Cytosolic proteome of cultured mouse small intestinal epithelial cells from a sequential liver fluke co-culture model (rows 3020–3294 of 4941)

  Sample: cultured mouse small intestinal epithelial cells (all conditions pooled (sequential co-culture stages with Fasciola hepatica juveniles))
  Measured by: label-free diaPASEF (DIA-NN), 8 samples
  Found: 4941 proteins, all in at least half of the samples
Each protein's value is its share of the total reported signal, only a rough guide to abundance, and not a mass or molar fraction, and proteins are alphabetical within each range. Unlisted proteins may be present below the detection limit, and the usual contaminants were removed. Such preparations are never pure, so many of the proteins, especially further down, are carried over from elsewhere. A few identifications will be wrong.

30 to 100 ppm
  Abcg2 – Broad substrate specificity ATP-binding cassette transporter ABCG2
  Acsl4 – Long-chain-fatty-acid--CoA ligase 4
  Afg3l2 – Mitochondrial inner membrane m-AAA protease component AFG3L2
  Agpat1 – 1-acyl-sn-glycerol-3-phosphate acyltransferase alpha
  Ahsa2 – Activator of 90 kDa heat shock protein ATPase homolog 2
  Akap13 – A-kinase anchor protein 13
  Akr1c13 – Aldo-keto reductase family 1 member C13
  Akr7a2 – Aflatoxin B1 aldehyde reductase member 2
  Ankrd52 – Serine/threonine-protein phosphatase 6 regulatory ankyrin repeat subunit C
  Ap3s1 – AP-3 complex subunit sigma-1
  Apmap – Adipocyte plasma membrane-associated protein
  Arap1 – Arf-GAP with Rho-GAP domain, ANK repeat and PH domain-containing protein 1
  Arhgap29 – Rho GTPase-activating protein 29
  Arhgap6 – Rho GTPase-activating protein 6
  Armc10 – Armadillo repeat-containing protein 10
  Atr – Serine/threonine-protein kinase ATR
  Baz1b – Tyrosine-protein kinase BAZ1B
  Bicd2 – Protein bicaudal D homolog 2
  Bod1l – Biorientation of chromosomes in cell division protein 1-like 1
  Carmil1 – F-actin-uncapping protein LRRC16A
  Cbl – E3 ubiquitin-protein ligase CBL
  Ccnk – Cyclin-K
  Cd9 – CD9 antigen
  Cdc26 – Anaphase-promoting complex subunit CDC26
  Cdk5rap3 – CDK5 regulatory subunit-associated protein 3
  Cdkn1b – Cyclin-dependent kinase inhibitor 1B
  Cemip2 – Cell surface hyaluronidase
  Cers2 – Ceramide synthase 2
  Churc1 – Protein Churchill
  Cnot7 – CCR4-NOT transcription complex subunit 7
  Cobll1 – Cordon-bleu protein-like 1
  Cutc – Copper homeostasis protein cutC homolog
  Dguok – Deoxyguanosine kinase, mitochondrial
  Dhx38 – Pre-mRNA-splicing factor ATP-dependent RNA helicase PRP16
  Dip2a – Disco-interacting protein 2 homolog A
  Elmo2 – Engulfment and cell motility protein 2
  Emc1 – ER membrane protein complex subunit 1
  Enoph1 – Enolase-phosphatase E1
  Esf1 – ESF1 homolog
  Fam3c – Protein FAM3C
  Fbxo21 – F-box only protein 21
  Fbxo4 – F-box only protein 4
  Gatad2a – Transcriptional repressor p66 alpha
  Gcdh – Glutaryl-CoA dehydrogenase, mitochondrial
  Glipr2 – Golgi-associated plant pathogenesis-related protein 1
  Gnai3 – Guanine nucleotide-binding protein G(i) subunit alpha-3
  Grcc10 – Protein C10
  Gtf2a1 – Transcription initiation factor IIA subunit 1
  Hdac3 – Histone deacetylase 3
  Hsf1 – Heat shock factor protein 1
  Idh2 – Isocitrate dehydrogenase [NADP], mitochondrial
  Ift22 – Intraflagellar transport protein 22 homolog
  Il1rap – Interleukin-1 receptor accessory protein
  Ilkap – Integrin-linked kinase-associated serine/threonine phosphatase 2C
  Ireb2 – Iron-responsive element-binding protein 2
  Irf2bp2 – Interferon regulatory factor 2-binding protein 2
  Isoc1 – Isochorismatase domain-containing protein 1
  Itprid2 – Protein ITPRID2
  Kank2 – KN motif and ankyrin repeat domain-containing protein 2
  Kctd5 – BTB/POZ domain-containing protein KCTD5
  Kif2c – Kinesin-like protein KIF2C
  Kifap3 – Kinesin-associated protein 3
  Lrrc32 – Transforming growth factor beta activator LRRC32
  Lzic – Protein LZIC
  Maged1 – Melanoma-associated antigen D1
  Mapkapk2 – MAP kinase-activated protein kinase 2
  Me2 – NAD-dependent malic enzyme, mitochondrial
  Mfap1a/Mfap1b – Microfibrillar-associated protein 1A
  Mipep – Mitochondrial intermediate peptidase
  Mogs – Mannosyl-oligosaccharide glucosidase
  Mtch1 – Mitochondrial carrier homolog 1
  Myo1e – Unconventional myosin-Ie
  Ncbp3 – Nuclear cap-binding protein subunit 3
  Nckipsd – NCK-interacting protein with SH3 domain
  Nt5dc2 – 5'-nucleotidase domain containing 2
  Numb – Protein numb homolog
  Odc1 – Ornithine decarboxylase
  Pc – Pyruvate carboxylase, mitochondrial
  Pcca – Propionyl-CoA carboxylase alpha chain, mitochondrial
  Pcid2 – PCI domain-containing protein 2
  Pfkp – ATP-dependent 6-phosphofructokinase, platelet type
  Plpp2 – Phospholipid phosphatase 2
  Pogz – Pogo transposable element with ZNF domain
  Preb – Guanine nucleotide-exchange factor SEC12
  Psmg3 – Proteasome assembly chaperone 3
  Ptgr2 – Prostaglandin reductase 2
  Rab34 – Ras-related protein Rab-34
  Rabif – Guanine nucleotide exchange factor MSS4
  Ralgapb – Ral GTPase-activating protein subunit beta
  Rasgrp3 – RAS, guanyl releasing protein 3
  Rfc1 – Replication factor C subunit 1
  Rflnb – Refilin-B
  Riok3 – Serine/threonine-protein kinase RIO3
  Rrs1 – Ribosome biogenesis regulatory protein homolog
  Scaf11 – SR-related CTD-associated factor 11
  Sfxn3 – Sideroflexin-3
  Sgpl1 – Sphingosine-1-phosphate lyase 1
  Sh2d5 – SH2 domain-containing protein 5
  Slbp – Histone RNA hairpin-binding protein
  Smap1 – Stromal membrane-associated protein 1
  Spart – Spartin
  Stoml2 – Stomatin-like protein 2, mitochondrial
  Stx5 – Syntaxin-5
  Sun2 – SUN domain-containing protein 2
  Sympk – Symplekin
  Tarbp2 – RISC-loading complex subunit TARBP2
  Tbc1d23 – TBC1 domain family member 23
  Tbk1 – Serine/threonine-protein kinase TBK1
  Tex2 – Testis-expressed protein 2
  Timm23 – Mitochondrial import inner membrane translocase subunit Tim23
  Tnfrsf23 – Tumor necrosis factor receptor superfamily member 23
  Tsen54 – tRNA-splicing endonuclease subunit Sen54
  Twf2 – Twinfilin-2
  Ubr2 – E3 ubiquitin-protein ligase UBR2
  Uqcrb – Cytochrome b-c1 complex subunit 7
  Uqcrh – Cytochrome b-c1 complex subunit 6, mitochondrial
  Uri1 – Unconventional prefoldin RPB5 interactor
  Utp20 – Small subunit processome component 20 homolog
  Vav3 – Guanine nucleotide exchange factor VAV3
  Vti1b – Vesicle transport through interaction with t-SNAREs homolog 1B
  Wdr3 – WD repeat-containing protein 3
  Yipf5 – Protein YIPF5
  Zc3h4 – Zinc finger CCCH domain-containing protein 4
  Zfyve16 – Zinc finger FYVE domain-containing protein 16
  Zwilch – Protein zwilch homolog
  Zyg11b – Protein zyg-11 homolog B

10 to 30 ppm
  Abcc4 – ATP-binding cassette sub-family C member 4
  Abhd11 – sn-1-specific diacylglycerol lipase ABHD11
  Acadsb – Short/branched chain specific acyl-CoA dehydrogenase, mitochondrial
  Acsf3 – Malonate--CoA ligase ACSF3, mitochondrial
  Alkbh5 – RNA demethylase ALKBH5
  Ankmy2 – Ankyrin repeat and MYND domain-containing protein 2
  Ankrd28 – Serine/threonine-protein phosphatase 6 regulatory ankyrin repeat subunit A
  Arfgap3 – ADP-ribosylation factor GTPase-activating protein 3
  Arhgap18 – Rho GTPase-activating protein 18
  Arhgef12 – Rho guanine nucleotide exchange factor 12
  Arhgef15 – Rho guanine nucleotide exchange factor 15
  Atg5 – Autophagy protein 5
  Atrx – Transcriptional regulator ATRX
  Bnip1 – Vesicle transport protein SEC20
  Bpnt2 – Golgi-resident adenosine 3',5'-bisphosphate 3'-phosphatase
  Brd7 – Bromodomain-containing protein 7
  C2cd5 – C2 domain-containing protein 5
  C4b – Complement C4-B
  Ccnyl1 – Cyclin-Y-like protein 1
  Cdk5 – Cyclin-dependent kinase 5
  Cdk7 – Cyclin-dependent kinase 7
  Cfap45 – Cilia- and flagella-associated protein 45
  Cirbp – Cold-inducible RNA-binding protein
  Cisd1 – CDGSH iron-sulfur domain-containing protein 1
  Cog3 – Conserved oligomeric Golgi complex subunit 3
  Cog4 – Conserved oligomeric Golgi complex subunit 4
  Cpd – Carboxypeptidase D
  Cpt2 – Carnitine O-palmitoyltransferase 2, mitochondrial
  Crot – Peroxisomal carnitine O-octanoyltransferase
  Cyc1 – Cytochrome c1, heme protein, mitochondrial
  Dctn5 – Dynactin subunit 5
  Dda1 – DET1- and DDB1-associated protein 1
  Dicer1 – Endoribonuclease Dicer
  Dip2b – Disco-interacting protein 2 homolog B
  Dnajb4 – DnaJ homolog subfamily B member 4
  Dnajc19 – Mitochondrial import inner membrane translocase subunit TIM14
  Dpm1 – Dolichol-phosphate mannosyltransferase subunit 1
  Ehbp1l1 – EH domain-binding protein 1-like protein 1
  Fads2 – Acyl-CoA 6-desaturase
  Fam98a – Protein FAM98A
  Fblim1 – Filamin-binding LIM protein 1
  Fbln5 – Fibulin-5
  Fbxl18 – F-box and leucine-rich repeat protein 18
  Fbxw11 – F-box/WD repeat-containing protein 11
  Fcho2 – F-BAR domain only protein 2
  Fdxr – NADPH:adrenodoxin oxidoreductase, mitochondrial
  Fhod1 – FH1/FH2 domain-containing protein 1
  Fkbp7 – Peptidyl-prolyl cis-trans isomerase FKBP7
  Fuca1 – Tissue alpha-L-fucosidase
  Fyco1 – FYVE and coiled-coil domain-containing protein 1
  Garre1 – Granule associated Rac and RHOG effector 1
  Gbp2 – Guanylate-binding protein 2
  Gins3 – DNA replication complex GINS protein PSF3
  Gna11 – Guanine nucleotide-binding protein subunit alpha-11
  Golga5 – Golgin subfamily A member 5
  Gripap1 – GRIP1-associated protein 1
  Gsk3a – Glycogen synthase kinase-3 alpha
  Gtf2e1 – General transcription factor IIE subunit 1
  Gtf2e2 – General transcription factor IIE subunit 2
  Ifrd2 – Interferon-related developmental regulator 2
  Ints11 – Integrator complex subunit 11
  Iqcb1 – IQ calmodulin-binding motif-containing protein 1
  Jam3 – Junctional adhesion molecule C
  Kdr – Vascular endothelial growth factor receptor 2
  Kif1b – Kinesin-like protein KIF1B
  Kras – GTPase KRas
  Lancl1 – Glutathione S-transferase LANCL1
  Lmo7 – LIM domain only 7
  Lss – Lanosterol synthase
  Ltn1 – E3 ubiquitin-protein ligase listerin
  Luzp1 – Leucine zipper protein 1
  Lysmd2 – LysM and putative peptidoglycan-binding domain-containing protein 2
  Maged2 – Melanoma-associated antigen D1
  Mark3 – MAP/microtubule affinity-regulating kinase 3
  Mindy1 – Ubiquitin carboxyl-terminal hydrolase MINDY-1
  Mrps34 – Small ribosomal subunit protein mS34
  Msi2 – RNA-binding protein Musashi homolog 2
  Naa30 – N-alpha-acetyltransferase 30
  Nadk – NAD kinase
  Ndufv1 – NADH dehydrogenase [ubiquinone] flavoprotein 1, mitochondrial
  Nmi – N-myc-interactor
  Notch1 – Neurogenic locus notch homolog protein 1
  Parg – Poly(ADP-ribose) glycohydrolase
  Pde2a – cGMP-dependent 3',5'-cyclic phosphodiesterase
  Pelp1 – Proline-, glutamic acid- and leucine-rich protein 1
  Pgghg – Protein-glucosylgalactosylhydroxylysine glucosidase
  Pgs1 – CDP-diacylglycerol--glycerol-3-phosphate 3-phosphatidyltransferase, mitochondrial
  Phlda3 – Pleckstrin homology-like domain family A member 3
  Phldb1 – Pleckstrin homology-like domain family B member 1
  Phykpl – 5-phosphohydroxy-L-lysine phospho-lyase
  Pithd1 – PITH domain-containing protein 1
  Plcd1 – 1-phosphatidylinositol 4,5-bisphosphate phosphodiesterase delta-1
  Plcd3 – 1-phosphatidylinositol 4,5-bisphosphate phosphodiesterase delta-3
  Pold2 – DNA polymerase delta subunit 2
  Poldip2 – Polymerase delta-interacting protein 2
  Polr1g – DNA-directed RNA polymerase I subunit RPA34
  Ppip5k2 – Inositol hexakisphosphate and diphosphoinositol-pentakisphosphate kinase 2
  Ppp6r1 – Serine/threonine-protein phosphatase 6 regulatory subunit 1
  Prkd2 – Serine/threonine-protein kinase D2
  Prorsd1 – Prolyl-tRNA synthetase associated domain-containing protein 1
  Prrc1 – Protein PRRC1
  Ptpn2 – Tyrosine-protein phosphatase non-receptor type 2
  Ptprm – Receptor-type tyrosine-protein phosphatase mu
  Pxdn – Peroxidasin homolog
  Rab4a – Ras-related protein Rab-4A
  Rab5b – Ras-related protein Rab-5B
  Rasa3 – Ras GTPase-activating protein 3
  Rbm6 – RNA binding motif protein 6
  Riox2 – Ribosomal oxygenase 2
  Rpf2 – Ribosome production factor 2 homolog
  Sdf2 – Stromal cell-derived factor 2
  Selenbp1/Selenbp2 – Methanethiol oxidase
  Slc12a4 – Solute carrier family 12 member 4
  Smad3 – Mothers against decapentaplegic homolog 3
  Smap2 – Stromal membrane-associated protein 2
  Smarcc1 – SWI/SNF complex subunit SMARCC1
  Srprb – Signal recognition particle receptor subunit beta
  Stk10 – Serine/threonine-protein kinase 10
  Stx12 – Syntaxin-12
  Svil – Supervillin
  Tars2 – Threonine--tRNA ligase, mitochondrial
  Tbc1d13 – TBC1 domain family member 13
  Tbc1d8b – TBC1 domain family member 8B
  Tex10 – Testis-expressed protein 10
  Tfip11 – Tuftelin-interacting protein 11
  Tgs1 – Trimethylguanosine synthase
  Tkfc – Triokinase/FMN cyclase
  Tm9sf2 – Transmembrane 9 superfamily member 2
  Tmlhe – Trimethyllysine dioxygenase, mitochondrial
  Tmx1 – Thioredoxin-related transmembrane protein 1
  Tor1aip1 – Torsin-1A-interacting protein 1
  Triap1 – TP53-regulated inhibitor of apoptosis 1
  Trim33 – E3 ubiquitin-protein ligase TRIM33
  Trip4 – Activating signal cointegrator 1
  Tssc4 – U5 small nuclear ribonucleoprotein TSSC4
  Tubal3 – Tubulin alpha chain-like 3
  Vps13c – Intermembrane lipid transfer protein VPS13C
  Vps33a – Vacuolar protein sorting-associated protein 33A
  Vps37b – Vacuolar protein sorting-associated protein 37B
  Vps45 – Vacuolar protein sorting-associated protein 45
  Wdr4 – tRNA (guanine-N(7)-)-methyltransferase non-catalytic subunit WDR4
  Wdr48 – WD repeat-containing protein 48
  Wdr81 – WD repeat-containing protein 81
  Wfs1 – Wolframin
  Xrcc1 – DNA repair protein XRCC1
  Ythdf3 – YTH domain-containing family protein 3
  Zc3h11a – Zinc finger CCCH domain-containing protein 11A
  Zc3h14 – Zinc finger CCCH domain-containing protein 14
  Zfand6 – AN1-type zinc finger protein 6